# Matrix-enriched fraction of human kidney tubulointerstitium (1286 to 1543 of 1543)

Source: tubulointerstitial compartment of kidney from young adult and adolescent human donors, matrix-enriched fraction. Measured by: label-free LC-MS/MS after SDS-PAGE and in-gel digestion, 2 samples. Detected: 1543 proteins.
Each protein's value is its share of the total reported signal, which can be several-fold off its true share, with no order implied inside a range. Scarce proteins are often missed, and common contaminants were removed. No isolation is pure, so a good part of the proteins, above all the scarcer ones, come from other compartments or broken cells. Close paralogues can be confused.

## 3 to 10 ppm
* AASDHPPT – L-aminoadipate-semialdehyde dehydrogenase-phosphopantetheinyl transferase [Q9NRN7]  usual location: cytoplasm and cytosol
* ABCB7 – ATP-binding cassette sub-family B member 7, mitochondrial [A0A087WW65]
* ABCE1 – ATP-binding cassette sub-family E member 1 [P61221]  usual location: cytoplasm and mitochondrion
* ADK – Adenosine kinase [P55263]  usual location: nucleus and cytoplasm
* AHNAK – Neuroblast differentiation-associated protein AHNAK [Q09666]  usual location: nucleus
* AKAP8L – A-kinase anchor protein 8-like [Q9ULX6]  usual location: nucleus and pml body
* AKR1C2 – Aldo-keto reductase family 1 member C2 [P52895]  usual location: cytoplasm and cytosol
* AKR7A2 – Aflatoxin B1 aldehyde reductase member 2 [O43488]  usual location: mitochondrion and Golgi
* ATIC – cDNA FLJ57133, highly similar to Bifunctional purine biosynthesis protein PURH [B4DP06]
* ATP5ME – ATP synthase F(0) complex subunit e, mitochondrial [P56385]  usual location: mitochondrion
* ATPAF2 – ATP synthase mitochondrial F1 complex assembly factor 2 [Q8N5M1]  usual location: mitochondrion
* BCAT2 – branched-chain-amino-acid aminotransferase [B3KSI3]
* BPNT1 – 3'(2'),5'-bisphosphate nucleotidase 1 [F8VZG4]
* C22orf28 – 3'-phosphate/5'-hydroxy nucleic acid ligase [B4DNA0]
* C4BPA – C4b-binding protein alpha chain [P04003]  usual location: secreted
* C9J7I2 – UPF0505 protein C16orf62
* CBR4 – 3-oxoacyl-[acyl-carrier-protein] reductase [Q8N4T8]  usual location: mitochondrion
* CDC73 – Parafibromin [Q6P1J9]  usual location: nucleus
* CDH2 – Cadherin-2 [P19022]  usual location: cell membrane and sarcolemma
* CEBPZ – CCAAT/enhancer-binding protein zeta [Q03701]  usual location: nucleus
* CELF1 – CUGBP Elav-like family member 1 [Q92879]  usual location: nucleus and cytoplasm
* CHD4 – Chromodomain-helicase-DNA-binding protein 4 [A0A0C4DGG9]
* CKAP4 – similar to cytoskeleton-associated protein 4 [Q8TB01]
* COL21A1 – cDNA FLJ39125 fis, clone NTONG2007034, highly similar to Homo sapiens collagen, type XXI, alpha 1 (COL21A1), mRNA [B3KU30]
* CSE1L – Exportin-2 [P55060]  usual location: cytoplasm and nucleus
* CSNK1D – Casein kinase I isoform delta [H7BYT1]
* CTCF – Transcriptional repressor CTCF [P49711]  usual location: nucleus and nucleoplasm
* CWC22 – Pre-mRNA-splicing factor CWC22 homolog [B7WP74]
* CYP17A1 – Steroid 17-alpha-hydroxylase/17,20 lyase [A0A1W2PQT5]
* DDOST – Dolichyl-diphosphooligosaccharide--protein glycosyltransferase 48 kDa subunit [P39656]  usual location: endoplasmic reticulum
* DDX50 – cDNA FLJ61430, highly similar to ATP-dependent RNA helicase DDX50 [B4DW97]
* DDX52 – cDNA FLJ10383 fis, clone NT2RM2002100, highly similar to Probable ATP-dependent RNA helicase DDX52 [B3KM65]
* DNM3 – Dynamin-3 [E5RIK2]
* DYNLL1 – Dynein light chain 1, cytoplasmic [P63167]  usual location: cytoplasm and cytoskeleton
* EFEMP1 – EGF containing fibulin-like extracellular matrix protein 1 isoform 2 [A0A0S2Z3V1]
* EFHD1 – Uncharacterized protein FLJ13612 [Q53SA2]
* EIF2AK2 – EIF2AK2 protein [B7ZKK7]
* ELANE – Neutrophil elastase [B2MUD5]
* ELOB – Elongin-B [Q15370]  usual location: nucleus
* EPPK1 – Epiplakin [P58107]  usual location: cytoplasm and cytoskeleton
* EPRS – glutamate--tRNA ligase [H6WCP5]
* ERH – Enhancer of rudimentary homolog [P84090]  usual location: nucleus
* EXOSC10 – cDNA FLJ60634, highly similar to Exosome component 10 [B4DKG8]
* F13A1 – cDNA, FLJ93141, highly similar to Homo sapiens coagulation factor XIII, A1 polypeptide (F13A1), mRNA [B2R6V9]
* F2 – Prothrombin [P00734]  usual location: secreted and extracellular space
* FBN2 – Fibrillin-2 [P35556]  usual location: secreted and extracellular space
* FHL2 – Four and a half LIM domains protein 2 [Q14192]  usual location: cytoplasm and nucleus
* FLII – cDNA FLJ50778, highly similar to Protein flightless-1 homolog [B4DIX0]
* GAK – Cyclin-G-associated kinase [O14976]  usual location: cytoplasm and perinuclear region
* GLRX3 – Glutaredoxin-3 [O76003]  usual location: cytoplasm and cytosol
* GNL3L – Gnl3l protein [Q05DU1]
* GSTM4 – Glutathione S-transferase Mu 4 [Q03013]  usual location: cytoplasm
* GTF3C5 – cDNA FLJ20187 fis, clone COLF0433 [Q9NXK9]
* GTPBP6 – Putative GTP-binding protein 6 [O43824]
* H3BN59 – RNA helicase
* HLA-A – HLA class I histocompatibility antigen, A alpha chain [P04439]  usual location: cell membrane and endoplasmic reticulum
* HMGA1 – High mobility group AT-hook 1, isoform CRA_b [A0A024RCT9]
* HNF1A – Hepatocyte nuclear factor 1-alpha [F5H0K0]
* IDH1 – Isocitrate dehydrogenase [NADP] cytoplasmic [O75874]  usual location: cytoplasm and cytosol
* IGHG3 – Uncharacterized protein [Q5EBM2]
* IGHM – Uncharacterized protein DKFZp686I15196 [Q6N096]
* INTS3 – Integrator complex subunit 3 [Q68E01]  usual location: nucleus and cytoplasm
* ITIH1 – cDNA FLJ56954, highly similar to Inter-alpha-trypsin inhibitor heavy chain H1 [B7Z539]
* ITIH4 – Inter-alpha (Globulin) inhibitor H4 (Plasma Kallikrein-sensitive glycoprotein) [B2RMS9]
* ITIH5 – cDNA FLJ14943 fis, clone PLACE1011371, weakly similar to INTER-ALPHA-TRYPSIN INHIBITOR HEAVY CHAIN H2 [Q96JV8]
* J3KNN5 – Probable ATP-dependent RNA helicase DDX41
* K7ERW9 – arsenical pump-driving ATPase
* KIAA0020 – Pumilio homolog 3 [B2RDG4]
* LACTB2 – Endoribonuclease LACTB2 [Q53H82]  usual location: mitochondrion
* LARP7 – La-related protein 7 [Q4G0J3]  usual location: nucleus and nucleoplasm
* LBP – Lipopolysaccharide-binding protein [P18428]  usual location: secreted and cytoplasmic granule membrane
* LGALS8 – Galectin [Q59E97]
* LMAN2 – cDNA FLJ75774, highly similar to Homo sapiens lectin, mannose-binding 2 (LMAN2), mRNA [A8K7T4]
* MARS1 – Methionine--tRNA ligase, cytoplasmic [P56192]  usual location: cytoplasm and cytosol
* MLYCD – Malonyl-CoA decarboxylase, mitochondrial [O95822]  usual location: cytoplasm and mitochondrion
* MPP1 – 55 kDa erythrocyte membrane protein [Q00013]  usual location: cell membrane and cell projection
* MRPL16 – Large ribosomal subunit protein uL16m [Q9NX20]  usual location: mitochondrion
* MRPL2 – Large ribosomal subunit protein uL2m [Q5T653]  usual location: mitochondrion
* MRPL22 – Large ribosomal subunit protein uL22m [Q9NWU5]  usual location: mitochondrion
* MRPL38 – Large ribosomal subunit protein mL38 [Q96DV4]  usual location: mitochondrion
* MRPL44 – Large ribosomal subunit protein mL44 [Q9H9J2]  usual location: mitochondrion
* MRPS10 – cDNA FLJ57413, highly similar to Mitochondrial 28S ribosomal protein S10 [B4DP77]
* MRPS5 – Small ribosomal subunit protein uS5m [P82675]  usual location: mitochondrion
* MRPS9 – Small ribosomal subunit protein uS9m [P82933]  usual location: mitochondrion
* MRTO4 – mRNA turnover protein 4 homolog [Q9UKD2]  usual location: nucleus and nucleolus
* MSI2 – RNA-binding protein Musashi homolog 2 [B4DHE8]
* MTPAP – Poly(A) RNA polymerase, mitochondrial [Q9NVV4]  usual location: cytoplasm and mitochondrion
* MTX1 – Metaxin-1 [Q13505]  usual location: membrane and mitochondrion
* MUC1 – MUC1 isoform Z-LSP [A5YRU5]
* MYL6B – Myosin light chain 6B [P14649]
* NACC1 – Nucleus accumbens-associated protein 1 [Q96RE7]  usual location: nucleus and cytoplasm
* NAP1L1 – Nucleosome assembly protein 1-like 1 [F8VV59]
* NARS2 – Asparaginyl-tRNA synthetase [Q96I59]  usual location: mitochondrion
* NCCRP1 – F-box only protein 50 [Q6ZVX7]  usual location: cytoplasm
* NRM – Nurim [Q8IXM6]  usual location: nucleus
* NSUN2 – RNA cytosine C(5)-methyltransferase NSUN2 [Q08J23]  usual location: nucleus and nucleolus
* NTMT1 – N-terminal Xaa-Pro-Lys N-methyltransferase 1 [Q9BV86]  usual location: nucleus
* NUDT19 – Acyl-coenzyme A diphosphatase NUDT19 [A8MXV4]  usual location: peroxisome
* NUP107 – Nuclear pore complex protein Nup107 [P57740]  usual location: nucleus and nuclear pore complex
* NUP188 – Nucleoporin NUP188 [Q5SRE5]  usual location: nucleus and nuclear pore complex
* NUP85 – Nuclear pore complex protein Nup85 [Q9BW27]  usual location: nucleus and nuclear pore complex
* NUP88 – Nuclear pore complex protein Nup88 [Q99567]  usual location: nucleus and nuclear pore complex
* NXF1 – nuclear RNA export factor 1 [E9PLA7]
* OLFM4 – Olfactomedin-4 [Q6UX06]  usual location: secreted and extracellular space
* PAF1 – RNA polymerase II-associated factor 1 homolog [Q8N7H5]  usual location: nucleus
* PDF – Peptide deformylase, mitochondrial [Q9HBH1]  usual location: mitochondrion
* PDK4 – [Pyruvate dehydrogenase (acetyl-transferring)] kinase isozyme 4, mitochondrial [Q16654]  usual location: mitochondrion
* PDXDC1 – PDXDC1 protein [Q86XE2]
* PKP1 – Plakophilin-1 [Q13835]  usual location: cell junction and desmosome
* PNKP – Bifunctional polynucleotide phosphatase/kinase [Q96T60]  usual location: nucleus and chromosome
* PNPLA6 – Patatin-like phospholipase domain-containing protein 6 [Q8IY17]  usual location: endoplasmic reticulum
* POLR2A – DNA-directed RNA polymerase II subunit RPB1 [P24928]  usual location: nucleus and cytoplasm
* POLR2E – DNA-directed RNA polymerases I, II, and III subunit RPABC1 [A0A087WVZ9]
* PPP2CB – Serine/threonine-protein phosphatase [Q8WZ56]
* PRPF4 – cDNA, FLJ93619, highly similar to Homo sapiens PRP4 pre-mRNA processing factor 4 homolog (yeast) (PRPF4), mRNA [B2R7V4]
* PSMC3 – 26S proteasome regulatory subunit 6A [P17980]  usual location: cytoplasm and nucleus
* PSMD12 – 26S proteasome non-ATPase regulatory subunit 12 [O00232]
* PSMD6 – Proteasome (Prosome, macropain) 26S subunit, non-ATPase, 6, isoform CRA_c [B3KT66]
* PTBP3 – Polypyrimidine tract-binding protein 3 [O95758]
* PTCD3 – Small ribosomal subunit protein mS39 [Q96EY7]  usual location: mitochondrion
* QARS – cDNA FLJ54453, highly similar to Glutaminyl-tRNA synthetase [B4DNN3]
* RAB1B – rab1B protein [Q6FIG4]
* RAB21 – KIAA0118 protein [Q96GX3]
* RAD21 – Double-strand-break repair protein rad21 homolog [O60216]  usual location: nucleus and chromosome
* RAP1B – Ras-related protein Rap-1b [P61224]  usual location: cell membrane and cytoplasm
* RBMX – RNA-binding motif protein, X chromosome [P38159]  usual location: nucleus
* RFC2 – Replication factor C subunit 2 [P35250]  usual location: nucleus
* RHOG – Rho-related GTP-binding protein RhoG [P84095]  usual location: cell membrane
* RHOT1 – Mitochondrial Rho GTPase [H7BXZ6]
* RNASE4 – Ribonuclease 4 [P34096]  usual location: secreted
* RNPEP – aminopeptidase B [Q7RU04]
* RPF1 – Ribosome production factor 1 [Q9H9Y2]  usual location: nucleus and nucleolus
* RPL37A – Large ribosomal subunit protein eL43 [P61513]  usual location: cytoplasm
* RPLP2 – Large ribosomal subunit protein P2 [P05387]
* RPRD1A – Regulation of nuclear pre-mRNA domain-containing protein 1A [Q96P16]  usual location: nucleus
* RRS1 – Ribosome biogenesis regulatory protein homolog [Q15050]  usual location: nucleus and nucleolus
* RTRAF – RNA transcription, translation and transport factor protein [Q9Y224]  usual location: nucleus and cytoplasm
* SAFB – Scaffold attachment factor B1 [Q15424]  usual location: nucleus
* SDAD1 – Protein SDA1 homolog [E7EW05]
* SDC4-ROS1_S4;R34 – Tyrosine-protein kinase receptor [M1VE83]
* SELENBP1 – Methanethiol oxidase [Q13228]  usual location: nucleus and cytoplasm
* SF3B6 – Splicing factor 3B subunit 6 [Q9Y3B4]  usual location: nucleus
* SLK – STE20-like serine/threonine-protein kinase [Q9H2G2]  usual location: cytoplasm
* SMTNL2 – Smoothelin-like protein 2 [Q2TAL5]
* SNRPF – Small nuclear ribonucleoprotein F [P62306]  usual location: cytoplasm and cytosol
* SON – Protein SON [P18583]  usual location: nucleus
* SORD – Epididymis secretory sperm binding protein Li 95n [V9HW89]
* STOM – cDNA FLJ61192, highly similar to Erythrocyte band 7 integral membrane protein [B4DZK8]
* TGFB1I1 – Transforming growth factor beta-1-induced transcript 1 protein [O43294]  usual location: cell junction and focal adhesion
* TLN2 – Talin-2 [Q9Y4G6]  usual location: cytoplasm and cell junction
* TMED10 – Transmembrane emp24 domain-containing protein 10 [P49755]  usual location: endoplasmic reticulum and Golgi
* TMOD3 – Uncharacterized protein DKFZp686E1899 [Q5HYL6]
* TNC – tenascin C (hexabrachion), isoform CRA_a [A0A024R884]
* TOMM70A – cDNA FLJ57240, highly similar to Mitochondrial proteins import receptor [B4DZ87]
* TPM2 – Tropomyosin beta chain [Q5TCU3]
* TPM4 – cDNA FLJ54184, highly similar to Tropomyosin alpha-4 chain [B4DVY2]
* TRIM47 – E3 ubiquitin-protein ligase TRIM47 [Q96LD4]  usual location: cytoplasm and nucleus
* TUBB3 – tubulin beta chain [B2RBD5]
* UCHL3 – Ubiquitin carboxyl-terminal hydrolase isozyme L3 [P15374]  usual location: cytoplasm
* USO1 – General vesicular transport factor p115 [O60763]  usual location: cytoplasm and cytosol
* WDR36 – WD repeat-containing protein 36 [Q8NI36]  usual location: nucleus and nucleolus
* WRNIP1 – cDNA FLJ37504 fis, clone BRAWH2017103, highly similar to ATPase WRNIP1 [B3KT25]
* YES1 – Tyrosine-protein kinase [J3QRU1]
* YWHAG – cDNA FLJ52141, highly similar to 14-3-3 protein gamma [B4DE78]
* ZADH2 – Zadh2 protein [Q4G1C4]
* ZMYND8 – protein kinase C-binding protein 1 [A0A087WYS3]
* ZNF512 – Zinc finger protein 512 [Q96ME7]  usual location: nucleus

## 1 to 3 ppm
* A0A087WXX9 – non-specific serine/threonine protein kinase
* ABHD6 – Monoacylglycerol lipase ABHD6 [Q9BV23]  usual location: late endosome membrane and lysosome
* AHCTF1 – Protein ELYS [Q8WYP5]  usual location: cytoplasm and nucleus
* ATP6V0D2 – V-type proton ATPase subunit d 2 [Q8N8Y2]
* B4GALT1 – cDNA FLJ52205, highly similar to Beta-1,4-galactosyltransferase 1 [B4DLB8]
* BAG2 – BAG family molecular chaperone regulator 2 [O95816]
* C7orf10 – cDNA FLJ53872 [B7Z568]
* CDK5 – Cyclin-dependent kinase 5 [Q00535]  usual location: cytoplasm and nucleus
* CGN – Cingulin [Q9P2M7]  usual location: cell junction and tight junction
* CHTOP – Chromatin target of PRMT1 protein [X6R700]
* COL2A1 – Collagen alpha-1(II) chain [P02458]  usual location: secreted and extracellular space
* COQ6 – cDNA FLJ58993, highly similar to Ubiquinone biosynthesis monooxygenase COQ6 [B7Z357]
* COQ8B – Atypical kinase COQ8B, mitochondrial [Q96D53]  usual location: mitochondrion and cytoplasm
* DDX31 – ATP-dependent DNA helicase DDX31 [Q9H8H2]  usual location: nucleus and nucleolus
* DIS3 – Exosome complex exonuclease RRP44 [Q9Y2L1]  usual location: cytoplasm and nucleus
* DNAJC13 – DnaJ homolog subfamily C member 13 [O75165]  usual location: early endosome and early endosome membrane
* EDC4 – Enhancer of mRNA-decapping protein 4 [Q6P2E9]  usual location: cytoplasm and p-body
* ERAL1 – GTPase Era, mitochondrial [O75616]  usual location: mitochondrion
* ESYT1 – cDNA FLJ12728 fis, clone NT2RP2000040, highly similar to Protein FAM62A [B3KMV5]
* FABP4 – Fatty acid-binding protein, adipocyte [P15090]  usual location: cytoplasm and nucleus
* FGFR2 – Adenosylhomocysteinase [V5YQL4]
* GARS1 – Glycine--tRNA ligase [P41250]  usual location: cytoplasm and cell projection
* GNAI3 – Guanine nucleotide-binding protein G(i) subunit alpha-3 [P08754]  usual location: cytoplasm and cell membrane
* GPD1L – Glycerol-3-phosphate dehydrogenase 1-like protein [Q8N335]  usual location: cytoplasm
* GPD2 – Glycerol-3-phosphate dehydrogenase, mitochondrial [P43304]  usual location: mitochondrion
* GTF3C1 – Uncharacterized protein DKFZp686A111 [Q6AHZ7]
* H1-1 – Histone H1.1 [Q02539]  usual location: nucleus and chromosome
* HLA-B – HLA class I histocompatibility antigen, B alpha chain [P01889]  usual location: cell membrane and endoplasmic reticulum
* HOXD8 – Homeobox protein Hox-D8 [A0A0A0MTF4]
* HSPA4 [O14992]
* IARS1 – isoleucine--tRNA ligase, cytoplasmic [A0A0A0MSX9]
* IGHV3OR16-12 – immunoglobulin heavy variable 3/OR16-12 (non-functional) [A0A075B7B8]
* ITPR2 – Inositol 1,4,5-trisphosphate-gated calcium channel ITPR2 [Q14571]  usual location: endoplasmic reticulum and cytoplasmic vesicle
* JCHAIN – Immunoglobulin J chain [D6RD17]
* MACF1 – Microtubule-actin cross-linking factor 1, isoforms 1/2/3/5 [H3BPE1]
* MIPEP – Mitochondrial intermediate peptidase [Q99797]  usual location: mitochondrion
* MLH1 – Hypothetical rhabdomyosarcoma antigen MU-RMS-40.5 [Q5GJ64]
* MRPL21 – Large ribosomal subunit protein bL21m [Q7Z2W9]  usual location: mitochondrion
* MRPL3 – cDNA FLJ51883, highly similar to Mitochondrial 39S ribosomal protein L3 [B4DKM0]
* MRPL41 – Large ribosomal subunit protein mL41 [Q8IXM3]  usual location: mitochondrion
* MRPL45 – 39S ribosomal protein L45, mitochondrial [A0A087X2D5]
* MRPL9 – Large ribosomal subunit protein bL9m [Q9BYD2]  usual location: mitochondrion
* MTA2 – Metastasis-associated protein MTA2 [O94776]  usual location: nucleus
* MYL4 – Myosin light chain 4 [I3L3U1]
* NDUFAF6 – NADH dehydrogenase (ubiquinone) complex I, assembly factor 6 [Q330K2]  usual location: mitochondrion and cytoplasm
* NDUFB5 – NADH dehydrogenase [ubiquinone] 1 beta subcomplex subunit 5, mitochondrial [O43674]  usual location: mitochondrion
* NFIA – Nuclear factor 1 [B1AKN6]
* NR2F2 – COUP transcription factor 2 [P24468]  usual location: nucleus
* OCIAD1 – OCIA domain-containing protein 1 [D6RBC5]
* PCNT – Pericentrin [O95613]  usual location: cytoplasm and cytoskeleton
* PELP1 – proline and glutamic acid rich nuclear protein isoform [O15451]
* PLEKHA7 – Pleckstrin homology domain-containing family A member 7 [H0YDE2]
* POTEJ – POTE ankyrin domain family member J [P0CG39]
* RAB5A – Ras-related protein Rab-5A [P20339]  usual location: cell membrane and early endosome membrane
* RARS2 – Probable arginine--tRNA ligase, mitochondrial [Q5T160]  usual location: mitochondrion
* RING1 – E3 ubiquitin-protein ligase RING1 [Q06587]  usual location: nucleus
* RNASE2 – Non-secretory ribonuclease [P10153]  usual location: lysosome and cytoplasmic granule
* RTFDC1 – Replication termination factor 2 [B4DXL5]
* RTL8A – Retrotransposon Gag-like protein 8A [Q9BWD3]
* SAA2 – Serum amyloid A-2 protein [P0DJI9]  usual location: secreted
* SAMHD1 – Deoxynucleoside triphosphate triphosphohydrolase SAMHD1 [Q9Y3Z3]  usual location: nucleus and chromosome
* SLC12A3 – Solute carrier family 12 member 3 [P55017]  usual location: cell membrane and apical cell membrane
* SMARCA4 – SWI/SNF-related matrix-associated actin-dependent regulator of chromatin subfamily A member 4 [P51532]  usual location: nucleus
* SMPD4 – Sphingomyelin phosphodiesterase 4 [Q9NXE4]  usual location: endoplasmic reticulum and Golgi
* SMU1 – WD40 repeat-containing protein SMU1 [Q2TAY7]  usual location: cytoplasm and nucleus
* SP100 – Nuclear autoantigen Sp-100 [P23497]  usual location: nucleus and pml body
* SYNE3 – Nesprin-3 [Q6ZMZ3]  usual location: nucleus and rough endoplasmic reticulum
* TBL1XR1 – cDNA FLJ55712, highly similar to F-box-like/WD repeat protein TBL1XR1 [B7Z475]
* TJP2 – tight junction protein 2 (zona occludens 2), isoform CRA_c [A0A024R225]
* TMX4 – Thioredoxin-related transmembrane protein 4 [Q9H1E5]  usual location: nucleus and endoplasmic reticulum
* TP53BP1 – TP53-binding protein 1 [A6NNK5]
* UTRN – Utrophin [P46939]  usual location: postsynaptic cell membrane and cytoplasm
* VWF – von Willebrand factor [P04275]  usual location: secreted and extracellular space
* ZMYND11 – Zinc finger MYND domain-containing protein 11 [Q15326]  usual location: nucleus and chromosome
* ZNF326 – DBIRD complex subunit ZNF326 [Q5BKZ1]  usual location: nucleus

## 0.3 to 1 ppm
* CBX1 – Chromobox protein homolog 1 [J3KS05]
* CRP – C-reactive protein [P02741]  usual location: secreted
* DBN1 – drebrin [D6R9W4]
* E7ENN3 – Nesprin-1
* FABP2 – Fatty acid-binding protein, intestinal [P12104]  usual location: cytoplasm
* GDF15 – Growth/differentiation factor 15 [Q99988]  usual location: secreted
* KIAA1217 – Sickle tail protein homolog [Q5T5P2]  usual location: cytoplasm and cytoskeleton
* LIMCH1 – LIM and calponin homology domains-containing protein 1 [Q9UPQ0]  usual location: cytoplasm and cytoskeleton
* MCU – Calcium uniporter protein, mitochondrial [S4R468]
* MOCS1 – Molybdenum cofactor biosynthesis protein 1 [Q9NZB8]
* PNPLA4 – Patatin-like phospholipase domain-containing protein 4 [P41247]  usual location: mitochondrion
* POC5 – Centrosomal protein POC5 [Q8NA72]  usual location: cytoplasm and cytoskeleton
* PTPMT1 – Phosphatidylglycerophosphatase and protein-tyrosine phosphatase 1 [Q8WUK0]  usual location: mitochondrion
* TJP1 – Tight junction protein ZO-1 [A0A087X0K9]
* TUBB6 – Tubulin beta-6 chain [Q9BUF5]  usual location: cytoplasm and cytoskeleton
* UHRF2 – E3 ubiquitin-protein ligase UHRF2 [Q96PU4]  usual location: nucleus and chromosome